# I79_008088 Heat shock protein HSP 90-beta, Cricetulus griseus [G3HC84]

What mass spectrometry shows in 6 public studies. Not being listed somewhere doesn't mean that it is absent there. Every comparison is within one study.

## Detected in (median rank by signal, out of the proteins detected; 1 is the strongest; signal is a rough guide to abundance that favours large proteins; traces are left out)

* V79 cells	#7 of 2200 (1 study)
* CHO-K1 cells	#20 of 4400 (3 studies, 17 to 62)
* CHO-K1GS cells	#97 of 4700 (1 study)

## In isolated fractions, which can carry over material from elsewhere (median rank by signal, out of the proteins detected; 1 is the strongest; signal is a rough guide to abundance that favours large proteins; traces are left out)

* CHO cells, subcellular fractions pooled	#29 of 4600 (1 study)
* CHO cells, culture medium	#44 of 1400 (1 study)